# PA0070 Glycine zipper domain-containing protein, Pseudomonas aeruginosa

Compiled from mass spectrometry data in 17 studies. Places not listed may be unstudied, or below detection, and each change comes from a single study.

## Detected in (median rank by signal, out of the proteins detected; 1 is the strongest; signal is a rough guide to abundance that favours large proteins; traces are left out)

- cultured cells (Pseudomonas aeruginosa with Pseudomonas phage WCHPA-P1) | rank 67 of 3400 (1 study)
- cultured cells (Pseudomonas aeruginosa with Pseudomonas phage phiKZ) | rank 160 of 3000 (2 studies, 100 to 220)
- intracellular in epithelial cells (Pseudomonas aeruginosa with Homo sapiens) | rank 190 of 4200 (1 study)
- cultured cells | rank 290 of 2800 (10 studies, middle half 160 to 450)

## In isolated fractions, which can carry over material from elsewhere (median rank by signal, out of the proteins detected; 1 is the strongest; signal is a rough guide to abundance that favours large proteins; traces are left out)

- cultured cells, membranes | rank 16 of 430 (1 study)
- cultured cells, extracellular vesicles | rank 59 of 1500 (2 studies, 24 to 94)
- cultured cells, cell surface | rank 260 of 930 (1 study)
- cultured cells, soluble fraction | rank 480 of 2200 (1 study)

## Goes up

- carbenicillin (4 h) vs untreated 4 h control — Pseudomonas aeruginosa clinical isolate LESB58 grown in cation-adjusted Mueller-Hinton broth — 8.1× (n=4)
- carbenicillin (4 h) vs untreated 4 h control — Pseudomonas aeruginosa clinical isolate LESlike1 grown in cation-adjusted Mueller-Hinton broth — 3.5× (n=4)

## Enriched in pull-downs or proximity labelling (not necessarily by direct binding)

- heme probe IW02 vs DMSO — probe-labelled, biotin-enriched proteins from Pseudomonas aeruginosa PAO1 cells — 3.4× (n=4)